**Whole-cell proteome of Saccharopolyspora erythraea parental strain N6 (1 to 197 of 3549)**

Saccharopolyspora erythraea is a filamentous actinomycete that makes the macrolide antibiotic erythromycin. Strain N6 is the parental strain used as the reference for an engineered derivative that carries a heterologous quorum-sensing control module driving a GFP output. Cells were frozen, ground under cold conditions and lysed to extract total protein, which was then profiled by label-free data-independent acquisition mass spectrometry.

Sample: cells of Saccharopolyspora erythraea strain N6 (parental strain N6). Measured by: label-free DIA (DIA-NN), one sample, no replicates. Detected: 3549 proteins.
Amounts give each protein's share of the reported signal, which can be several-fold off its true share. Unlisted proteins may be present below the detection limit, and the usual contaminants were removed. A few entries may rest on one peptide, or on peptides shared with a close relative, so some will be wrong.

groL_2 (Chaperonin GroEL OtherID_A4F749_gene_groEL1): 1.9%; tuf (Elongation factor Tu): 1.8%; groES (Co_chaperonin GroES OtherID_A4FPA6_gene_groES): 1.2%; sucD (Succinate__CoA ligase): 1.2%; GCM10009533_14000 (Cold_shock protein OtherID_A4FGG8_gene_SACE_3872): 1%; sucC (Succinate__CoA ligase): 0.81%; rpsD (Small ribosomal subunit protein uS4 OtherID_A4FPJ3_gene_rpsD): 0.77%; serA (D_3_phosphoglycerate dehydrogenase OtherID_A4FMQ3_gene_serA): 0.7%; tsf (Elongation factor Ts OtherID_A4FMD6_gene_tsf): 0.68%; GCM10009533_01130 (DNA_binding protein HU_beta OtherID_A4FMP0_gene_SACE_6142): 0.63%; groL_1 (Chaperonin GroEL OtherID_A4FPA5_gene_groEL2): 0.63%; ahcY_1 (Adenosylhomocysteinase OtherID_A4FGJ3_gene_sahH): 0.63%; GCM10009533_64820 (Isocitrate dehydrogenase): 0.58%; ald (Alanine dehydrogenase OtherID_A4FNC5_gene_ald): 0.53%; eno (Enolase OtherID_A4F804_gene_eno): 0.52%; eryBIV (dTDP_4_keto_6_deoxy_L_hexose 4_reductase OtherID_O33938_gene_GCM10009533_67760): 0.52%; GCM10009533_60940 (Citrate synthase OtherID_A4F7G9_gene_gltA_2): 0.47%; rpsP (Small ribosomal subunit protein bS16 OtherID_A4FMF1_gene_rpsP): 0.47%; GCM10009533_00590 (Electron transfer flavoprotein subunit alpha_FixB family protein OtherID_A4FMU4_gene_fixB): 0.47%; rpsA (Small ribosomal subunit protein bS1 OtherID_A4FKU1_gene_rpsA): 0.46%; atpA (ATP synthase subunit alpha OtherID_A4FN29_gene_atpA): 0.46%; ectB (Diaminobutyrate__2_oxoglutarate transaminase OtherID_A4F709_gene_ectB): 0.46%; rpsB (Small ribosomal subunit protein uS2 OtherID_A4FMD7_gene_rpsB): 0.45%; rpsG (Small ribosomal subunit protein uS7 OtherID_A4FPM9_gene_rpsG): 0.44%; mdh (Malate dehydrogenase OtherID_A4FFX3_gene_mdh): 0.43%; rpsI (Small ribosomal subunit protein uS9): 0.43%; GCM10009533_04140 (Alkyl hydroperoxide reductase E OtherID_A4F9Y1_gene_ahpE): 0.43%.
metK_1 (S_adenosylmethionine synthase): 0.42%; rplJ (Large ribosomal subunit protein uL10 OtherID_A4FPQ7_gene_rplJ): 0.42%; fusA (Elongation factor G OtherID_A4FPM8_gene_fusA): 0.42%; rplE (Large ribosomal subunit protein uL5 OtherID_A4FPL3_gene_rplE): 0.4%; ppa (Inorganic pyrophosphatase OtherID_A4F6R5_gene_ppa): 0.39%; GCM10009533_45630 (Aspartokinase OtherID_A4F6F7_gene_lysC_ask): 0.39%; rplB (Large ribosomal subunit protein uL2 OtherID_A4FPM2_gene_rplB): 0.38%; rplA (Large ribosomal subunit protein uL1 OtherID_A4FPQ9_gene_rplA): 0.38%; SACE_0034 (Peptidyl_prolyl cis_trans isomerase): 0.38%; gap (Glyceraldehyde_3_phosphate dehydrogenase OtherID_A4FBM4_gene_gap): 0.38%; eryG (Erythromycin 3''-O-methyltransferase): 0.38%; rplV (Large ribosomal subunit protein uL22 OtherID_A4FPM0_gene_rplV): 0.37%; GCM10009533_35510 (Decaprenylphospho_beta_D_erythro_pentofuranosid_2 _ulose 2_reductase OtherID_A4F671_gene_SACE_0193): 0.37%; rpsS (Small ribosomal subunit protein uS19 OtherID_A4FPM1_gene_rpsS): 0.35%; rplK (Large ribosomal subunit protein uL11 OtherID_A4FPR0_gene_rplK): 0.35%; rplX (Large ribosomal subunit protein uL24 OtherID_A4FPL4_gene_rplX): 0.35%; atpD (ATP synthase subunit beta): 0.35%; rplP (Large ribosomal subunit protein uL16 OtherID_A4FPL8_gene_rplP): 0.35%; GCM10009533_64110 (YcnI family protein OtherID_A4F5V3_gene_SACE_0074): 0.34%; rpsH (Small ribosomal subunit protein uS8 OtherID_A4FPL1_gene_rpsH): 0.34%; rpsE (Small ribosomal subunit protein uS5): 0.34%; rplO (Large ribosomal subunit protein uL15 OtherID_A4FPK6_gene_rplO): 0.33%; rpsQ (Small ribosomal subunit protein uS17 OtherID_A4FPL6_gene_rpsQ): 0.33%; GCM10009533_14620 (Aconitate hydratase OtherID_A4FGA7_gene_acn): 0.32%; dnaK_1 (Chaperone protein DnaK OtherID_A4FQP3_gene_dnaK): 0.32%; tig (Trigger factor OtherID_A4F9F6_gene_tig): 0.32%; ectC (L_ectoine synthase OtherID_A4F710_gene_ectC): 0.32%.
rpsF (Small ribosomal subunit protein bS6): 0.31%; katG (Catalase_peroxidase OtherID_A4FIR1_gene_katG): 0.31%; rpoA (DNA_directed RNA polymerase subunit alpha OtherID_A4FPJ2_gene_rpoA): 0.3%; rplQ (Large ribosomal subunit protein bL17 OtherID_A4FPJ1_gene_rplQ): 0.3%; tkt (Transketolase): 0.3%; GCM10009533_00580 (Electron transfer flavoprotein subunit beta OtherID_A4FMU5_gene_fixA): 0.3%; lpdA_1 (Dihydrolipoyl dehydrogenase OtherID_A4FA83_gene_dldH2): 0.3%; rplF (Large ribosomal subunit protein uL6 OtherID_A4FPL0_gene_rplF): 0.3%; GCM10009533_12690 (Sporulation protein OtherID_A4FGU2_gene_SACE_3996): 0.29%; GCM10009533_20960 (Glucose_6_phosphate isomerase OtherID_A4FBN9_gene_pgiA): 0.29%; rplW (Large ribosomal subunit protein uL23 OtherID_A4FPM3_gene_rplW): 0.29%; rpsM (Small ribosomal subunit protein uS13 OtherID_A4FPJ5_gene_rpsM): 0.28%; rplT (Large ribosomal subunit protein bL20 OtherID_A4FKE3_gene_rplT): 0.28%; rpsC (Small ribosomal subunit protein uS3 OtherID_A4FPL9_gene_rpsC): 0.28%; GCM10009533_65160 (Molybdenum cofactor biosynthesis protein MoaB): 0.28%; gnd (Decarboxylating 6_phosphogluconate dehydrogenase OtherID_A4F5N4_gene_gnd2): 0.27%; rpmF_1 (Large ribosomal subunit protein bL32 OtherID_A4FMJ9_gene_rpmF2): 0.26%; rplS (Large ribosomal subunit protein bL19 OtherID_A4FME7_gene_rplS): 0.26%; rplL (Large ribosomal subunit protein bL12 OtherID_A4FPQ6_gene_rplL): 0.26%; trxA (Thioredoxin OtherID_A4FR66_gene_trxB): 0.26%; GCM10009533_26880 (Dihydrolipoamide acetyltransferase component of pyruvate dehydrogenase complex): 0.25%; GCM10009533_13720 (Carbohydrate kinase family protein OtherID_A4FGJ5_gene_adoK): 0.25%; rplC (Large ribosomal subunit protein uL3 OtherID_A4FPM5_gene_rplC): 0.25%; tal (Transaldolase): 0.25%; GCM10009533_28990 (Nucleotide-binding protein GCM10009533_28990): 0.25%; GCM10009533_38660 (NAD_dependent malic enzyme OtherID_A4F785_gene_SACE_0563): 0.25%; GCM10009533_67350 (Lsr2 family protein OtherID_A4F6T4_gene_lsr2): 0.25%.
infB (Translation initiation factor IF-2): 0.25%; rpoB (DNA_directed RNA polymerase subunit beta OtherID_A4FPP3_gene_rpoB): 0.24%; eryBV (Erythronolide mycarosyltransferase): 0.24%; rplD (Large ribosomal subunit protein uL4 OtherID_A4FPM4_gene_rplD): 0.24%; rpsT (Small ribosomal subunit protein bS20 OtherID_A4F9N6_gene_rpsT): 0.24%; rpoC (DNA_directed RNA polymerase subunit beta OtherID_A4FPP2_gene_rpoC): 0.24%; rplU (Large ribosomal subunit protein bL21 OtherID_A4F9L1_gene_rplU): 0.24%; rplR (Large ribosomal subunit protein uL18): 0.23%; clpC (ATP_dependent Clp protease): 0.23%; rplN (Large ribosomal subunit protein uL14 OtherID_A4FPL5_gene_rplN): 0.23%; GCM10009533_12900 (Family 2B encapsulin nanocompartment shell protein): 0.23%; clpP (ATP_dependent Clp protease proteolytic subunit OtherID_A4F9F8_gene_clpP): 0.22%; pgk (Phosphoglycerate kinase): 0.22%; rpsJ (Small ribosomal subunit protein uS10 OtherID_A4FPM6_gene_rpsJ): 0.22%; asd (Aspartate_semialdehyde dehydrogenase OtherID_A4F6F8_gene_asd): 0.22%; GCM10009533_33860 (DUF3107 domain_containing protein OtherID_A4F8M0_gene_SACE_1063): 0.21%; frr (Ribosome_recycling factor OtherID_A4FMD4_gene_frr): 0.21%; rho (Transcription termination factor Rho): 0.21%; pnp (Polyribonucleotide nucleotidyltransferase OtherID_A4FM22_gene_pnp): 0.21%; glyS (Glycine__tRNA ligase OtherID_A0ABN1C1F2_gene_glyQS): 0.21%; gpmA (2,3_bisphosphoglycerate_dependent phosphoglycerate mutase OtherID_A4FQ04_gene_gpmA): 0.21%; rpsK (Small ribosomal subunit protein uS11 OtherID_A4FPJ4_gene_rpsK): 0.21%; rpmD (Large ribosomal subunit protein uL30 OtherID_A4FPK7_gene_rpmD): 0.21%; rpmA (Large ribosomal subunit protein bL27): 0.21%; adk (Adenylate kinase OtherID_A4FPK1_gene_adk): 0.2%; zwf (Glucose_6_phosphate 1_dehydrogenase OtherID_A4FBN8_gene_zwf_zwf2): 0.2%; mihF (Integration host factor, actinobacterial type OtherID_A4FBI0_gene_mihF): 0.19%.
ptsA (Phosphoenolpyruvate_protein phosphotransferase): 0.19%; guaB (Inosine_5_monophosphate dehydrogenase OtherID_A4FP99_gene_guaB_2): 0.18%; prs (Ribose_phosphate pyrophosphokinase): 0.18%; moeZ (Probable adenylyltransferase_sulfurtransferase MoeZ OtherID_A4F8M7_gene_moeB): 0.18%; GCM10009533_46090 (CRP_like cAMP_activated global transcriptional regulator): 0.18%; fbaA (Fructose_bisphosphate aldolase OtherID_A4FQL3_gene_fba_fda): 0.18%; rpmB_1 (Large ribosomal subunit protein bL28 OtherID_A4FMM1_gene_rpmB2): 0.18%; ilvC (Ketol-acid reductoisomerase (NADP(+))): 0.18%; SACE_0011 (Uncharacterized protein): 0.18%; rplY (Large ribosomal subunit protein bL25 OtherID_A4F7X7_gene_rplY): 0.18%; glnA_2 (Glutamine synthetase OtherID_A4FA67_gene_glnA_1): 0.18%; GCM10009533_52950 (Glycosyltransferase OtherID_A4FB95_gene_SACE_2010): 0.18%; glyA2 (Serine hydroxymethyltransferase): 0.18%; GCM10009533_14280 (FHA domain_containing protein OtherID_A4FGE1_gene_SACE_3845): 0.17%; GCM10009533_40170 (MoaD_ThiS family protein OtherID_A4F906_gene_SACE_1205): 0.17%; atpG (ATP synthase gamma chain OtherID_A4FN28_gene_atpG): 0.17%; GCM10009533_27280 (Cytochrome c oxidase subunit 2): 0.17%; nusG (Transcription termination_antitermination protein NusG OtherID_A4FPR1_gene_nusG): 0.17%; GCM10009533_42140 (Aldo_keto reductase OtherID_A4FQ84_gene_SACE_7048): 0.17%; pyk (Pyruvate kinase): 0.17%; rpsL (Small ribosomal subunit protein uS12): 0.17%; GCM10009533_31150 (2_oxoglutarate dehydrogenase E1 component): 0.17%; atpF (ATP synthase subunit b): 0.16%; dnaN (Beta sliding clamp OtherID_A4F5N3_gene_dnaN): 0.16%; infA (Translation initiation factor IF_1): 0.16%; rplM (Large ribosomal subunit protein uL13 OtherID_A4FPH1_gene_rplM): 0.16%; rpsO (Small ribosomal subunit protein uS15 OtherID_A4FM23_gene_rpsO): 0.16%.
GCM10009533_38960 (Cold_shock protein OtherID_A4F7B5_gene_SACE_0594): 0.16%; GCM10009533_49370 (Copper(I)_binding protein): 0.16%; mshC (L-cysteine:1D-myo-inositol 2-amino-2-deoxy-alpha-D-glucopyranoside ligase): 0.16%; sufC (Fe_S cluster assembly ATPase SufC OtherID_A4FBQ7_gene_SACE_2176): 0.16%; GCM10009533_05970 (Ribose_5_phosphate isomerase B): 0.16%; GCM10009533_53690 (Pyruvate dehydrogenase complex E1 component subunit beta OtherID_A4FLD6_gene_SACE_5675): 0.16%; GCM10009533_43230 (Fructose PTS transporter subunit IIA OtherID_A4FC04_gene_fruA): 0.16%; GCM10009533_01370 (Pyruvate carboxylase OtherID_A4FML6_gene_pyc): 0.16%; serC (Phosphoserine aminotransferase OtherID_A4F7F1_gene_serC): 0.15%; GCM10009533_63090 (Enoyl_CoA hydratase_related protein OtherID_A4F8I5_gene_echA11): 0.15%; fabI (Enoyl_[acyl_carrier_protein] reductase): 0.15%; GCM10009533_65220 (Putative regulatory protein FmdB zinc ribbon domain_containing protein): 0.15%; sufD (Fe_S cluster assembly protein SufD OtherID_A4FBQ6_gene_sufD): 0.15%; GCM10009533_42750 (Heparin binding hemagglutinin HbhA OtherID_A4FQ26_gene_tolA): 0.15%; GCM10009533_53150 (Peptidylprolyl isomerase OtherID_A4FBB5_gene_SACE_2030): 0.15%; rpmG_1 (Large ribosomal subunit protein bL33 OtherID_A4FPR6_gene_rpmG2): 0.15%; aspC (Aminotransferase OtherID_A0ABP3MX72_gene_GCM10009533_29070): 0.15%; leuS (Leucine__tRNA ligase OtherID_A4FR54_gene_leuS): 0.15%; rpmC (Large ribosomal subunit protein uL29): 0.15%; SACE_0050 (FHA domain containing protein): 0.14%; greA (Transcription elongation factor GreA OtherID_A4F866_gene_greA): 0.14%; leuB (3_isopropylmalate dehydrogenase OtherID_A4FMQ2_gene_leuB): 0.14%; dapD (2,3,4,5_tetrahydropyridine_2,6_dicarboxylate N_succinyltransferase OtherID_A4F8H0_gene_dapD): 0.14%; ettA (Energy_dependent translational throttle protein EttA OtherID_A4F9C1_gene_ettA): 0.14%; GCM10009533_60710 (Rhodanese_like domain_containing protein): 0.14%; GCM10009533_37560 (PA containing protein OtherID_A4FNW7_gene_SACE_6574): 0.14%; typA (Large ribosomal subunit assembly factor BipA OtherID_A4F8G2_gene_typA): 0.14%.
atpH (ATP synthase subunit delta OtherID_A4FN30_gene_atpH): 0.14%; yajC (Preprotein translocase subunit YajC OtherID_A4FBA9_gene_SACE_2024): 0.14%; gyrB (DNA gyrase subunit B): 0.14%; fadB2 (3_hydroxyacyl_CoA dehydrogenase OtherID_A0ABN1CGS3_gene_GCM10009533_17260): 0.14%; sufB (Fe_S cluster assembly protein SufB OtherID_A4FBQ5_gene_sufB): 0.13%; aceB (Malate synthase): 0.13%; GCM10009533_52130 (Ig_like domain_containing protein OtherID_A4F989_gene_SACE_1291): 0.13%; GCM10009533_53680 (Acetyltransferase component of pyruvate dehydrogenase complex): 0.13%; sigA (RNA polymerase sigma factor SigA OtherID_A4FAP1_gene_sigA): 0.13%; GCM10009533_13690 (Glycine_sarcosine N_methyltransferase OtherID_A4FGJ7_gene_SACE_3901): 0.13%; acsA (Acetyl_coenzyme A synthetase): 0.13%; GCM10009533_64100 (Copper resistance protein CopC OtherID_A4F5V2_gene_SACE_0073): 0.13%; GCM10009533_27360 (Cytochrome bc1 complex Rieske iron_sulfur subunit OtherID_A4FAD0_gene_SACE_1686): 0.13%; eryCV (EryCV NDP_4,6_dideoxyhexose 3,4_enoyl reductase OtherID_O50541_gene_GCM10009533_67810): 0.13%; eryCVI (TDP_desosamine_N_dimethyltransferase OtherID_O33940_gene_GCM10009533_67780): 0.13%; purM (Phosphoribosylformylglycinamidine cyclo_ligase): 0.13%; secA (Protein translocase subunit SecA OtherID_A4FNI7_gene_secA): 0.13%; sdhA (Succinate dehydrogenase flavoprotein subunit OtherID_A4FNX6_gene_sdhA): 0.13%; lpdA_2 (Dihydrolipoyl dehydrogenase OtherID_A4FLD8_gene_pdhD): 0.13%; GCM10009533_34130 (Pitrilysin family protein OtherID_A4F8P7_gene_SACE_1090): 0.13%; GCM10009533_53030 (Probable transcriptional regulatory protein GCM10009533_53030): 0.12%; GCM10009533_08630 (ABC transporter substrate_binding protein OtherID_A4FLK3_gene_SACE_5743): 0.12%; eryF (6-deoxyerythronolide B hydroxylase): 0.12%; hisG (ATP phosphoribosyltransferase): 0.12%; recA (Protein RecA OtherID_A4FAH9_gene_recA): 0.12%; GCM10009533_58560 (Glycosyltransferase OtherID_A4FFP8_gene_SACE_3599): 0.12%; rplI (Large ribosomal subunit protein bL9 OtherID_A4FR29_gene_rplI): 0.12%.
purQ (Phosphoribosylformylglycinamidine synthase subunit PurQ OtherID_A4FQH6_gene_purQ): 0.12%; nusA (Transcription termination_antitermination protein NusA OtherID_A4FM35_gene_nusA): 0.12%; pepN (Aminopeptidase N OtherID_A4F9D7_gene_SACE_1339): 0.12%; gyrA (DNA gyrase subunit A OtherID_A4F5N8_gene_gyrA): 0.12%; infC (Translation initiation factor IF_3): 0.12%; argS (Arginine--tRNA ligase): 0.12%; purH (Bifunctional purine biosynthesis protein PurH OtherID_A4FP55_gene_purH): 0.12%; SACE_7107 (Uncharacterized protein): 0.12%.

The chaperonins GroEL and GroES, elongation factors Tu and Ts, and many ribosomal proteins rank near the top, along with tricarboxylic acid cycle enzymes such as succinyl-CoA ligase, isocitrate dehydrogenase, citrate synthase and malate dehydrogenase. Two erythromycin tailoring enzymes, the sugar reductase EryBIV and the methyltransferase EryG, are also among the most abundant proteins, which fits a strain that makes the antibiotic. The ectoine-synthesis transaminase EctB and a cold-shock protein are also prominent.